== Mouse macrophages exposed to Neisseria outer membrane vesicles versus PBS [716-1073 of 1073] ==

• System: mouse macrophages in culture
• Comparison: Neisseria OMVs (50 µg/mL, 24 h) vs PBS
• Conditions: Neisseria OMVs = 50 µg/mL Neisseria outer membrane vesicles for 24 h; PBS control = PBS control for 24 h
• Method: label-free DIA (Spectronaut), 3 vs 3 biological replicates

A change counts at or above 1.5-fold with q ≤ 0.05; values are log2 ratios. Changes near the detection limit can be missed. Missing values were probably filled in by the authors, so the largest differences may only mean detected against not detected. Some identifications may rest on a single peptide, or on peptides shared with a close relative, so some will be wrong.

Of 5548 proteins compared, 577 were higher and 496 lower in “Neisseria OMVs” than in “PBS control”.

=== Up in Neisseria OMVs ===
gene	accession	protein name	log2 fold change	same direction in
Ipo13	Q8K0C1	Importin-13	+0.8	3/3
Cndp2	Q9D1A2	Cytosolic non-specific dipeptidase	+0.8	3/3
Atg4b	Q8BGE6	Cysteine protease ATG4B	+0.8	3/3
Wdr13	Q91V09	WD repeat-containing protein 13	+0.8	3/3
Tbcel	Q8C5W3	Tubulin-specific chaperone cofactor E-like protein	+0.8	3/3
Chmp2a	Q9DB34	Charged multivesicular body protein 2a	+0.8	3/3
Arf4	P61750	ADP-ribosylation factor 4	+0.8	3/3
Pml	Q60953	Protein PML	+0.8	3/3
Tcp11l1	Q8BTG3	T-complex protein 11-like protein 1	+0.8	3/3
Stau1	Q9Z108	Double-stranded RNA-binding protein Staufen homolog 1	+0.8	3/3
Gphn	Q8BUV3	Gephyrin	+0.8	3/3
Relch	Q148V7	RAB11-binding protein RELCH	+0.8	3/3
Adap2	Q8R2V5	Arf-GAP with dual PH domain-containing protein 2	+0.8	3/3
Ube2m	P61082	NEDD8-conjugating enzyme Ubc12	+0.8	3/3
Helb	Q6NVF4	DNA helicase B	+0.8	3/3
Igf2bp3	Q9CPN8	Insulin-like growth factor 2 mRNA-binding protein 3	+0.8	3/3
Me1	P06801	NADP-dependent malic enzyme	+0.8	3/3
Ggct	Q9D7X8	Gamma-glutamylcyclotransferase	+0.8	3/3
Coro1b	Q9WUM3	Coronin-1B	+0.8	3/3
Irf2bp1	Q8R3Y8	Interferon regulatory factor 2-binding protein 1	+0.8	3/3
Eif4ebp1	Q60876	Eukaryotic translation initiation factor 4E-binding protein 1	+0.8	3/3
Mapkapk3	Q3UMW7	MAP kinase-activated protein kinase 3	+0.8	3/3
Lhpp	Q9D7I5	Phospholysine phosphohistidine inorganic pyrophosphate phosphatase	+0.8	3/3
Gclm	O09172	Glutamate--cysteine ligase regulatory subunit	+0.8	3/3
Dnaja1	P63037	DnaJ homolog subfamily A member 1	+0.8	3/3
Washc3	Q9CR27	WASH complex subunit 3	+0.8	3/3
Fbxo30	Q8BJL1	F-box only protein 30	+0.8	3/3
Ift22	Q9DAI2	Intraflagellar transport protein 22 homolog	+0.8	3/3
S100a9	P31725	Protein S100-A9	+0.8	3/3
Ctif	Q6PEE2	CBP80/20-dependent translation initiation factor	+0.8	3/3
Gltp	Q9JL62	Glycolipid transfer protein	+0.8	3/3
Derl3	Q9D8K3	Derlin-3	+0.8	3/3
Aftph	Q80WT5	Aftiphilin	+0.7	3/3
Esd	Q9R0P3	S-formylglutathione hydrolase	+0.7	3/3
Ovca2	Q9D7E3	Esterase OVCA2	+0.7	3/3
Pck1	Q9Z2V4	Phosphoenolpyruvate carboxykinase, cytosolic [GTP]	+0.7	3/3
Tle3	Q08122	Transducin-like enhancer protein 3	+0.7	3/3
Pou2f1	P25425	POU domain, class 2, transcription factor 1	+0.7	3/3
Pdpk1	Q9Z2A0	3-phosphoinositide-dependent protein kinase 1	+0.7	3/3
Denr	Q9CQJ6	Density-regulated protein	+0.7	3/3
Arih2	Q9Z1K6	E3 ubiquitin-protein ligase ARIH2	+0.7	3/3
Tiprl	Q8BH58	TIP41-like protein	+0.7	3/3
Ublcp1	Q8BGR9	Ubiquitin-like domain-containing CTD phosphatase 1	+0.7	3/3
Ube2f	Q9CY34	NEDD8-conjugating enzyme UBE2F	+0.7	3/3
Ube2n	P61089	Ubiquitin-conjugating enzyme E2 N	+0.7	3/3
Stk3	Q9JI10	Serine/threonine-protein kinase 3	+0.7	3/3
Usp9x	P70398	Ubiquitin carboxyl-terminal hydrolase 9X	+0.7	3/3
Gfpt1	P47856	Glutamine--fructose-6-phosphate aminotransferase [isomerizing] 1	+0.7	3/3
Cept1	Q8BGS7	Choline/ethanolaminephosphotransferase 1	+0.7	3/3
Hectd1	Q69ZR2	E3 ubiquitin-protein ligase HECTD1	+0.7	3/3
Fermt3	Q8K1B8	Fermitin family homolog 3	+0.7	3/3
Evl	P70429	Ena/VASP-like protein	+0.7	3/3
Ripk3	Q9QZL0	Receptor-interacting serine/threonine-protein kinase 3	+0.7	3/3
Ttc38	A3KMP2	Tetratricopeptide repeat protein 38	+0.7	3/3
Ubfd1	Q78JW9	Ubiquitin domain-containing protein UBFD1	+0.7	3/3
Arhgdib	Q61599	Rho GDP-dissociation inhibitor 2	+0.7	3/3
Ttc39b	Q8BYY4	Tetratricopeptide repeat protein 39B	+0.7	3/3
Crybg3	Q80W49	Beta/gamma crystallin domain-containing protein 3	+0.7	3/3
Scyl2	Q8CFE4	SCY1-like protein 2	+0.7	3/3
Dlgap4	B1AZP2	Disks large-associated protein 4	+0.7	3/3
Ghitm	Q91VC9	Growth hormone-inducible transmembrane protein	+0.7	3/3
P4ha1	Q60715	Prolyl 4-hydroxylase subunit alpha-1	+0.7	3/3
Lcp1	Q61233	Plastin-2	+0.7	3/3
Cblb	Q3TTA7	E3 ubiquitin-protein ligase CBL-B	+0.7	3/3
Ppp4r1	Q8K2V1	Serine/threonine-protein phosphatase 4 regulatory subunit 1	+0.7	3/3
F13a1	Q8BH61	Coagulation factor XIII A chain	+0.7	3/3
Dbnl	Q62418	Drebrin-like protein	+0.7	3/3
Wars1	P32921	Tryptophan--tRNA ligase, cytoplasmic	+0.7	3/3
Pcnp	Q6P8I4	PEST proteolytic signal-containing nuclear protein	+0.7	3/3
Psmb9	P28076	Proteasome subunit beta type-9	+0.7	3/3
Ugp2	Q91ZJ5	UTP--glucose-1-phosphate uridylyltransferase	+0.7	3/3
Larp1	Q6ZQ58	La-related protein 1	+0.7	3/3
Adprh	P54923	ADP-ribosylhydrolase ARH1	+0.7	3/3
Sh3kbp1	Q8R550	SH3 domain-containing kinase-binding protein 1	+0.7	3/3
Prkcd	P28867	Protein kinase C delta type	+0.7	3/3
Pi4ka	E9Q3L2	Phosphatidylinositol 4-kinase alpha	+0.7	3/3
Nr3c1	P06537	Glucocorticoid receptor	+0.7	3/3
Gstp1	P19157	Glutathione S-transferase P 1	+0.7	3/3
Psme1	P97371	Proteasome activator complex subunit 1	+0.7	3/3
Rap2c	Q8BU31	Ras-related protein Rap-2c	+0.7	3/3
Zyx	Q62523	Zyxin	+0.7	3/3
Txndc17	Q9CQM5	Thioredoxin domain-containing protein 17	+0.7	3/3
Crkl	P47941	Crk-like protein	+0.7	3/3
Ap3m2	Q8R2R9	AP-3 complex subunit mu-2	+0.7	3/3
Tpd52	Q62393	Tumor protein D52	+0.7	3/3
Triobp	Q99KW3	TRIO and F-actin-binding protein	+0.7	3/3
Acss2	Q9QXG4	Acetyl-coenzyme A synthetase, cytoplasmic	+0.7	3/3
Pfkp	Q9WUA3	ATP-dependent 6-phosphofructokinase, platelet type	+0.7	3/3
Uba5	Q8VE47	Ubiquitin-like modifier-activating enzyme 5	+0.7	3/3
Pten	O08586	Phosphatidylinositol 3,4,5-trisphosphate 3-phosphatase and dual-specificity protein phosphatase PTEN	+0.7	3/3
Chordc1	Q9D1P4	Cysteine and histidine-rich domain-containing protein 1	+0.7	3/3
Akt1s1	Q9D1F4	Proline-rich AKT1 substrate 1	+0.7	3/3
Peds1	Q99LQ7	Plasmanylethanolamine desaturase 1	+0.7	3/3
Cpne2	P59108	Copine-2	+0.7	3/3
Osbpl3	Q9DBS9	Oxysterol-binding protein-related protein 3	+0.7	3/3
Dennd1a	Q8K382	DENN domain-containing protein 1A	+0.7	3/3
Nck2	O55033	Cytoplasmic protein NCK2	+0.7	3/3
Ufm1	P61961	Ubiquitin-fold modifier 1	+0.7	3/3
Pafah1b3	Q61205	Platelet-activating factor acetylhydrolase IB subunit alpha1	+0.7	3/3
Ola1	Q9CZ30	Obg-like ATPase 1	+0.7	3/3
Xylt2	Q9EPL0	Xylosyltransferase 2	+0.7	3/3
Ppme1	Q8BVQ5	Protein phosphatase methylesterase 1	+0.7	3/3
Grhpr	Q91Z53	Glyoxylate reductase/hydroxypyruvate reductase	+0.7	3/3
Sh3glb1	Q9JK48	Endophilin-B1	+0.7	3/3
Cast	P51125	Calpastatin	+0.7	3/3
Cstb	Q62426	Cystatin-B	+0.7	3/3
Szrd1	Q6NXN1	SUZ RNA-binding domain-containing	+0.7	3/3
Nisch	Q80TM9	Nischarin	+0.7	3/3
Ppp1r7	Q3UM45	Protein phosphatase 1 regulatory subunit 7	+0.7	3/3
C3	P01027	Complement C3	+0.7	3/3
Xrn1	P97789	5'-3' exoribonuclease 1	+0.7	3/3
Ubr4	A2AN08	E3 ubiquitin-protein ligase UBR4	+0.7	3/3
Gcn1	E9PVA8	Stalled ribosome sensor GCN1	+0.7	3/3
Gsta3	P30115	Glutathione S-transferase A3	+0.7	3/3
Pgk1	P09411	Phosphoglycerate kinase 1	+0.7	3/3
Tbc1d8b	A3KGB4	TBC1 domain family member 8B	+0.7	3/3
Tpi1	P17751	Triosephosphate isomerase	+0.7	3/3
Nae1	Q8VBW6	NEDD8-activating enzyme E1 regulatory subunit	+0.7	3/3
Diaph1	O08808	Protein diaphanous homolog 1	+0.7	3/3
Stard3	Q61542	StAR-related lipid transfer protein 3	+0.7	3/3
Naa35	Q6PHQ8	N-alpha-acetyltransferase 35, NatC auxiliary subunit	+0.7	3/3
Inpp1	P49442	Inositol polyphosphate 1-phosphatase	+0.7	3/3
Oxsr1	Q6P9R2	Serine/threonine-protein kinase OSR1	+0.7	3/3
Cryzl1	Q921W4	Quinone oxidoreductase-like protein 1	+0.7	3/3
Tpm4	Q6IRU2	Tropomyosin alpha-4 chain	+0.7	3/3
Ppfia2	Q8BSS9	Liprin-alpha-2	+0.7	3/3
Ntmt1	Q8R2U4	N-terminal Xaa-Pro-Lys N-methyltransferase 1	+0.7	3/3
Prdx1	P35700	Peroxiredoxin-1	+0.7	3/3
Nmt1	O70310	Glycylpeptide N-tetradecanoyltransferase 1	+0.7	3/3
Arhgap17	Q3UIA2	Rho GTPase-activating protein 17	+0.7	3/3
Gmppa	Q922H4	Mannose-1-phosphate guanylyltransferase regulatory subunit alpha	+0.6	3/3
Fxr2	Q9WVR4	RNA-binding protein FXR2	+0.6	3/3
Shoc2	O88520	Leucine-rich repeat protein SHOC-2	+0.6	3/3
Pgls	Q9CQ60	6-phosphogluconolactonase	+0.6	3/3
Fn1	P11276	Fibronectin	+0.6	3/3
Arfgap3	Q9D8S3	ADP-ribosylation factor GTPase-activating protein 3	+0.6	3/3
Obsl1	D3YYU8	Obscurin-like protein 1	+0.6	3/3
Rsrc2	A2RTL5	Arginine/serine-rich coiled-coil protein 2	+0.6	3/3
Gstt3	Q99L20	Glutathione S-transferase theta-3	+0.6	3/3
Ap1s1	P61967	AP-1 complex subunit sigma-1A	+0.6	3/3
Eps8	Q08509	Epidermal growth factor receptor kinase substrate 8	+0.6	3/3
Cdk5	P49615	Cyclin-dependent kinase 5	+0.6	3/3
Mvb12a	Q78HU3	Multivesicular body subunit 12A	+0.6	3/3
Sri	Q6P069	Sorcin	+0.6	3/3
Pfkfb1	P70266	6-phosphofructo-2-kinase/fructose-2,6-bisphosphatase 1	+0.6	3/3
Ube2h	P62257	Ubiquitin-conjugating enzyme E2 H	+0.6	3/3
Gnpda2	Q9CRC9	Glucosamine-6-phosphate deaminase 2	+0.6	3/3
Cpne1	Q8C166	Copine-1	+0.6	3/3
Pmvk	Q9D1G2	Phosphomevalonate kinase	+0.6	3/3
Shtn1	Q8K2Q9	Shootin-1	+0.6	3/3
Phyh	O35386	Phytanoyl-CoA dioxygenase, peroxisomal	+0.6	3/3
Abi3	Q8BYZ1	ABI gene family member 3	+0.6	3/3
Ppp6r2	Q8R3Q2	Serine/threonine-protein phosphatase 6 regulatory subunit 2	+0.6	3/3
Akr1a1	Q9JII6	Aldo-keto reductase family 1 member A1	+0.6	3/3
Nt5dc3	Q3UHB1	5'-nucleotidase domain-containing protein 3	+0.6	3/3
Anp32a	O35381	Acidic leucine-rich nuclear phosphoprotein 32 family member A	+0.6	3/3
Ppm1f	Q8CGA0	Protein phosphatase 1F	+0.6	3/3
Prdx2	Q61171	Peroxiredoxin-2	+0.6	3/3
Isoc1	Q91V64	Isochorismatase domain-containing protein 1	+0.6	3/3
Pak2	Q8CIN4	Serine/threonine-protein kinase PAK 2	+0.6	3/3
Slc31a1	Q8K211	High affinity copper uptake protein 1	+0.6	3/3
Ube2l3	P68037	Ubiquitin-conjugating enzyme E2 L3	+0.6	3/3
S100a11	P50543	Protein S100-A11	+0.6	3/3
Rdx	P26043	Radixin	+0.6	3/3
Ptpn12	P35831	Tyrosine-protein phosphatase non-receptor type 12	+0.6	3/3
Vps4b	P46467	Vacuolar protein sorting-associated protein 4B	+0.6	3/3
Ywhaz	P63101	14-3-3 protein zeta/delta	+0.6	3/3
Ncf1	Q09014	Neutrophil cytosol factor 1	+0.6	3/3
Lims1	Q99JW4	LIM and senescent cell antigen-like-containing domain protein 1	+0.6	3/3
Dnm1l	Q8K1M6	Dynamin-1-like protein	+0.6	3/3
Atg3	Q9CPX6	Ubiquitin-like-conjugating enzyme ATG3	+0.6	3/3
Akr1b8	P45377	Aldose reductase-related protein 2	+0.6	3/3
Npl	Q9DCJ9	N-acetylneuraminate lyase	+0.6	3/3
Pir	Q9D711	Pirin	+0.6	3/3
Golph3	Q9CRA5	Golgi phosphoprotein 3	+0.6	3/3
Ndrg1	Q62433	Protein NDRG1	+0.6	3/3
Ncf4	P97369	Neutrophil cytosol factor 4	+0.6	3/3
Ppp2r2a	Q6P1F6	Serine/threonine-protein phosphatase 2A 55 kDa regulatory subunit B alpha isoform	+0.6	3/3
Ldha	P06151	L-lactate dehydrogenase A chain	+0.6	3/3
Skap2	Q3UND0	Src kinase-associated phosphoprotein 2	+0.6	3/3
Cpne3	Q8BT60	Copine-3	+0.6	3/3
Ppp1r2	Q9DCL8	Protein phosphatase inhibitor 2	+0.6	3/3
Anxa4	P97429	Annexin A4	+0.6	3/3
Gss	P51855	Glutathione synthetase	+0.6	3/3
Papss2	O88428	Bifunctional 3'-phosphoadenosine 5'-phosphosulfate synthase 2	+0.6	3/3
Snx15	Q91WE1	Sorting nexin-15	+0.6	3/3
Limd1	Q9QXD8	LIM domain-containing protein 1	+0.6	3/3
Lrrc8c	Q8R502	Volume-regulated anion channel subunit LRRC8C	+0.6	3/3
Taok3	Q8BYC6	Serine/threonine-protein kinase TAO3	+0.6	3/3
Mob1b	Q8BPB0	MOB kinase activator 1B	+0.6	3/3
Psmg3	Q9CZH3	Proteasome assembly chaperone 3	+0.6	3/3
Pxn	Q8VI36	Paxillin	+0.6	3/3
Nrbf2	Q8VCQ3	Nuclear receptor-binding factor 2	+0.6	3/3
Tax1bp3	Q9DBG9	Tax1-binding protein 3	+0.6	3/3
Fam177a1	Q8BR63	Protein FAM177A1	+0.6	3/3
Tradd	Q3U0V2	Tumor necrosis factor receptor type 1-associated DEATH domain protein	+0.6	3/3
Anks1a	P59672	Ankyrin repeat and SAM domain-containing protein 1A	+0.6	3/3
Prdx6	O08709	Peroxiredoxin-6	+0.6	3/3
Hikeshi	Q9DD02	Protein Hikeshi	+0.6	3/3
Dynlt3	P56387	Dynein light chain Tctex-type 3	+0.6	3/3
Ctu2	Q3U308	Cytoplasmic tRNA 2-thiolation protein 2	+0.6	3/3
C9orf72	Q6DFW0	Guanine nucleotide exchange factor C9orf72 homolog	+0.6	3/3
Sord	Q64442	Sorbitol dehydrogenase	+0.6	3/3
Atxn2	O70305	Ataxin-2	+0.6	3/3
Xdh	Q00519	Xanthine dehydrogenase/oxidase	+0.6	3/3
Arcn1	Q5XJY5	Coatomer subunit delta	+0.6	3/3
Mbnl2	Q8C181	Muscleblind-like protein 2	+0.6	3/3
Tbce	Q8CIV8	Tubulin-specific chaperone E	+0.6	3/3
Cbl	P22682	E3 ubiquitin-protein ligase CBL	+0.6	3/3
Cmtr1	Q9DBC3	Cap-specific mRNA (nucleoside-2'-O-)-methyltransferase 1	+0.6	3/3
Arfgap1	Q9EPJ9	ADP-ribosylation factor GTPase-activating protein 1	+0.6	3/3
Aldh1l1	Q8R0Y6	Cytosolic 10-formyltetrahydrofolate dehydrogenase	+0.6	3/3
Crocc	Q8CJ40	Rootletin	+0.6	3/3
Hmgn5	Q9JL35	High mobility group nucleosome-binding domain-containing protein 5	+0.6	3/3
Cacybp	Q9CXW3	Calcyclin-binding protein	+0.6	3/3
Anxa1	P10107	Annexin A1	+0.6	3/3
Mtpn	P62774	Myotrophin	+0.6	3/3
Pepd	Q11136	Xaa-Pro dipeptidase	+0.6	3/3
Edc3	Q8K2D3	Enhancer of mRNA-decapping protein 3	+0.6	3/3

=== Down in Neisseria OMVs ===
gene	protein id	protein name	log2 fold change	same direction in
Lipa	Q9Z0M5	Lysosomal acid lipase/cholesteryl ester hydrolase	-0.7	3/3
Kri1	Q8VDQ9	Protein KRI1 homolog	-0.7	3/3
Elovl5	Q8BHI7	Very long chain fatty acid elongase 5	-0.7	3/3
Nop9	Q8BMC4	Nucleolar protein 9	-0.7	3/3
Rnf2	Q9CQJ4	E3 ubiquitin-protein ligase RING2	-0.7	3/3
Clpp	O88696	ATP-dependent Clp protease proteolytic subunit, mitochondrial	-0.7	3/3
Tpp1	O89023	Tripeptidyl-peptidase 1	-0.7	3/3
Atrn	Q9WU60	Attractin	-0.7	3/3
Polr1e	Q8K202	DNA-directed RNA polymerase I subunit RPA49	-0.7	3/3
Cpq	Q9WVJ3	Carboxypeptidase Q	-0.7	3/3
Exd2	Q8VEG4	Exonuclease 3'-5' domain-containing protein 2	-0.7	3/3
Znf593	Q9DB42	Zinc finger protein 593	-0.7	3/3
Mrpl22	Q8BU88	Large ribosomal subunit protein uL22m	-0.7	3/3
Ndufb8	Q9D6J5	NADH dehydrogenase [ubiquinone] 1 beta subcomplex subunit 8, mitochondrial	-0.7	3/3
Ndufb11	O09111	NADH dehydrogenase [ubiquinone] 1 beta subcomplex subunit 11, mitochondrial	-0.7	3/3
Cdc27	A2A6Q5	Cell division cycle protein 27 homolog	-0.7	3/3
Mcm7	Q61881	DNA replication licensing factor MCM7	-0.7	3/3
Taf6	Q62311	Transcription initiation factor TFIID subunit 6	-0.7	3/3
Scamp5	Q9JKD3	Secretory carrier-associated membrane protein 5	-0.7	3/3
Brd3	Q8K2F0	Bromodomain-containing protein 3	-0.7	3/3
Ddx54	Q8K4L0	ATP-dependent RNA helicase DDX54	-0.7	3/3
App	P12023	Amyloid-beta precursor protein	-0.7	3/3
Haus8	Q99L00	HAUS augmin-like complex subunit 8	-0.7	3/3
Med16	Q6PGF3	Mediator of RNA polymerase II transcription subunit 16	-0.7	3/3
Hic2	Q9JLZ6	Hypermethylated in cancer 2 protein	-0.7	3/3
Rsl1d1	Q8BVY0	Ribosomal L1 domain-containing protein 1	-0.7	3/3
Manba	Q8K2I4	Beta-mannosidase	-0.7	3/3
Tomm5	B1AXP6	Mitochondrial import receptor subunit TOM5 homolog	-0.7	3/3
Pes1	Q9EQ61	Pescadillo homolog	-0.7	3/3
Tmem168	Q91VX9	Transmembrane protein 168	-0.7	3/3
Entpd1	P55772	Ectonucleoside triphosphate diphosphohydrolase 1	-0.7	3/3
Hmgcs1	Q8JZK9	Hydroxymethylglutaryl-CoA synthase, cytoplasmic	-0.7	3/3
Polr2c	P97760	DNA-directed RNA polymerase II subunit RPB3	-0.7	3/3
Slc12a7	Q9WVL3	Solute carrier family 12 member 7	-0.7	3/3
Ankrd46	Q8BTZ5	Ankyrin repeat domain-containing protein 46	-0.7	3/3
Rnf128	Q9D304	E3 ubiquitin-protein ligase RNF128	-0.7	3/3
Rfc4	Q99J62	Replication factor C subunit 4	-0.7	3/3
Dnajc5	P60904	DnaJ homolog subfamily C member 5	-0.7	3/3
Dtymk	P97930	Thymidylate kinase	-0.7	3/3
Mcm2	P97310	DNA replication licensing factor MCM2	-0.7	3/3
Pwp2	Q8BU03	Periodic tryptophan protein 2 homolog	-0.7	3/3
Itgam	P05555	Integrin alpha-M	-0.7	3/3
Cox6b1	P56391	Cytochrome c oxidase subunit 6B1	-0.7	3/3
Grsf1	Q8C5Q4	G-rich sequence factor 1	-0.7	3/3
Mpeg1	A1L314	Macrophage-expressed gene 1 protein	-0.7	3/3
Micu2	Q8CD10	Calcium uptake protein 2, mitochondrial	-0.7	3/3
Smpdl3a	P70158	Cyclic GMP-AMP phosphodiesterase SMPDL3A	-0.7	3/3
Arhgef10l	A2AWP8	Rho guanine nucleotide exchange factor 10-like protein	-0.7	3/3
Rnf13	O54965	E3 ubiquitin-protein ligase RNF13	-0.7	3/3
Mrpl50	Q8VDT9	Large ribosomal subunit protein mL50	-0.7	3/3
Ndufa6	Q9CQZ5	NADH dehydrogenase [ubiquinone] 1 alpha subcomplex subunit 6	-0.7	3/3
Ints7	Q7TQK1	Integrator complex subunit 7	-0.7	3/3
Hccs	P53702	Holocytochrome c-type synthase	-0.7	3/3
Pla2g15	Q8VEB4	Lysosomal phospholipase A and acyltransferase	-0.7	3/3
Mrpl11	Q9CQF0	Large ribosomal subunit protein uL11m	-0.7	3/3
Mrpl23	O35972	Large ribosomal subunit protein uL23m	-0.7	3/3
Cnot6l	Q8VEG6	CCR4-NOT transcription complex subunit 6-like	-0.7	3/3
Cisd1	Q91WS0	CDGSH iron-sulfur domain-containing protein 1	-0.7	3/3
Rpa2	Q62193	Replication protein A 32 kDa subunit	-0.7	3/3
Enpp1	P06802	Ectonucleotide pyrophosphatase/phosphodiesterase family member 1	-0.7	3/3
Daglb	Q91WC9	Diacylglycerol lipase-beta	-0.7	3/3
Mpc2	Q9D023	Mitochondrial pyruvate carrier 2	-0.7	3/3
Anapc7	Q9WVM3	Anaphase-promoting complex subunit 7	-0.7	3/3
Cpd	O89001	Carboxypeptidase D	-0.7	3/3
FRRS1	Q8K385	Ferric-chelate reductase 1	-0.7	3/3
Ndufb9	Q9CQJ8	NADH dehydrogenase [ubiquinone] 1 beta subcomplex subunit 9	-0.7	3/3
Epb41	P48193	Protein 4.1	-0.7	3/3
Mrps26	Q80ZS3	Small ribosomal subunit protein mS26	-0.7	3/3
Polr2e	Q80UW8	DNA-directed RNA polymerases I, II, and III subunit RPABC1	-0.7	3/3
Cep55	Q8BT07	Centrosomal protein of 55 kDa	-0.7	3/3
Tmem126a	Q9D8Y1	Transmembrane protein 126A	-0.7	3/3
Acadvl	P50544	Very long-chain specific acyl-CoA dehydrogenase, mitochondrial	-0.7	3/3
Ftsj3	Q9DBE9	pre-rRNA 2'-O-ribose RNA methyltransferase FTSJ3	-0.7	3/3
Mtco1	P00397	Cytochrome c oxidase subunit 1	-0.7	3/3
Ttc7a	Q8BGB2	Tetratricopeptide repeat protein 7A	-0.7	3/3
Tbl3	Q8C4J7	Transducin beta-like protein 3	-0.7	3/3
Timm10	P62073	Mitochondrial import inner membrane translocase subunit Tim10	-0.7	3/3
Atpaf2	Q91YY4	ATP synthase mitochondrial F1 complex assembly factor 2	-0.7	3/3
Hirip3	Q8BLH7	HIRA-interacting protein 3	-0.7	3/3
Pum3	Q8BKS9	Pumilio homolog 3	-0.7	3/3
Coq5	Q9CXI0	2-methoxy-6-polyprenyl-1,4-benzoquinol methylase, mitochondrial	-0.7	3/3
Siae	P70665	Sialate O-acetylesterase	-0.7	3/3
Utp3	Q9JI13	Something about silencing protein 10	-0.7	3/3
Tmem30a	Q8VEK0	Cell cycle control protein 50A	-0.6	3/3
Fam3c	Q91VU0	Protein FAM3C	-0.6	3/3
Rad21	Q61550	Double-strand-break repair protein rad21 homolog	-0.6	3/3
Crebbp	P45481	Histone lysine acetyltransferase CREBBP	-0.6	3/3
Pola2	P33611	DNA polymerase alpha subunit B	-0.6	3/3
Ddx18	Q8K363	ATP-dependent RNA helicase DDX18	-0.6	3/3
Tmem135	Q9CYV5	Transmembrane protein 135	-0.6	3/3
Akap1	O08715	A-kinase anchor protein 1, mitochondrial	-0.6	3/3
Ncapd2	Q8K2Z4	Condensin complex subunit 1	-0.6	3/3
Vnn1	Q9Z0K8	Pantetheinase	-0.6	3/3
Utp18	Q5SSI6	U3 small nucleolar RNA-associated protein 18 homolog	-0.6	3/3
Mrpl40	Q9Z2Q5	Large ribosomal subunit protein mL40	-0.6	3/3
Dnmt3a	O88508	DNA (cytosine-5)-methyltransferase 3A	-0.6	3/3
Mad1l1	Q9WTX8	Mitotic spindle assembly checkpoint protein MAD1	-0.6	3/3
Tacc3	Q9JJ11	Transforming acidic coiled-coil-containing protein 3	-0.6	3/3
Rab3il1	Q8VDV3	Guanine nucleotide exchange factor for Rab-3A	-0.6	3/3
Nedd1	P33215	Protein NEDD1	-0.6	3/3
Ddx31	Q6NZQ2	ATP-dependent DNA helicase DDX31	-0.6	3/3
Suclg2	Q9Z2I8	Succinate--CoA ligase [GDP-forming] subunit beta, mitochondrial	-0.6	3/3
Mcm3	P25206	DNA replication licensing factor MCM3	-0.6	3/3
Nhp2	Q9CRB2	H/ACA ribonucleoprotein complex subunit 2	-0.6	3/3
Txndc15	Q6P6J9	Thioredoxin domain-containing protein 15	-0.6	3/3
Fundc2	Q9D6K8	FUN14 domain-containing protein 2	-0.6	3/3
Rab11fip5	Q8R361	Rab11 family-interacting protein 5	-0.6	3/3
Cox4i1	P19783	Cytochrome c oxidase subunit 4 isoform 1, mitochondrial	-0.6	3/3
Ctnna1	P26231	Catenin alpha-1	-0.6	3/3
Lgmn	O89017	Legumain	-0.6	3/3
Cox5b	P19536	Cytochrome c oxidase subunit 5B, mitochondrial	-0.6	3/3
Wdr46	Q9Z0H1	WD repeat-containing protein 46	-0.6	3/3
Filip1l	Q6P6L0	Filamin A-interacting protein 1-like	-0.6	3/3
Aars2	Q14CH7	Alanine--tRNA ligase, mitochondrial	-0.6	3/3
Mrpl51	Q9CPY1	Large ribosomal subunit protein mL51	-0.6	3/3
Pds5b	Q4VA53	Sister chromatid cohesion protein PDS5 homolog B	-0.6	3/3
Eri1	Q7TMF2	3'-5' exoribonuclease 1	-0.6	3/3
Pald1	P70261	Paladin	-0.6	3/3
Coa6	Q8BGD8	Cytochrome c oxidase assembly factor 6 homolog	-0.6	3/3
Prcp	Q7TMR0	Lysosomal Pro-X carboxypeptidase	-0.6	3/3
Sqor	Q9R112	Sulfide:quinone oxidoreductase, mitochondrial	-0.6	3/3
Ccny	Q8BGU5	Cyclin-Y	-0.6	3/3
Itgb2	P11835	Integrin beta-2	-0.6	3/3
Mprip	P97434	Myosin phosphatase Rho-interacting protein	-0.6	3/3
Atp5f1e	P56382	ATP synthase F(1) complex subunit epsilon, mitochondrial	-0.6	3/3
Mrps9	Q9D7N3	Small ribosomal subunit protein uS9m	-0.6	3/3
Dgke	Q9R1C6	Diacylglycerol kinase epsilon	-0.6	3/3
Exosc10	P56960	Exosome complex component 10	-0.6	3/3
Atrx	Q61687	Transcriptional regulator ATRX	-0.6	3/3
Gng2	P63213	Guanine nucleotide-binding protein G(I)/G(S)/G(O) subunit gamma-2	-0.6	3/3
Uxs1	Q91XL3	UDP-glucuronic acid decarboxylase 1	-0.6	3/3
Guf1	Q8C3X4	Translation factor Guf1, mitochondrial	-0.6	3/3
Mcm4	P49717	DNA replication licensing factor MCM4	-0.6	3/3
Sdha	Q8K2B3	Succinate dehydrogenase [ubiquinone] flavoprotein subunit, mitochondrial	-0.6	3/3
Nbn	Q9R207	Nibrin	-0.6	3/3
Nceh1	Q8BLF1	Neutral cholesterol ester hydrolase 1	-0.6	3/3
Mrpl9	Q99N94	Large ribosomal subunit protein bL9m	-0.6	3/3
Qki	Q9QYS9	KH domain-containing RNA-binding protein QKI	-0.6	3/3
Akap8	Q9DBR0	A-kinase anchor protein 8	-0.6	3/3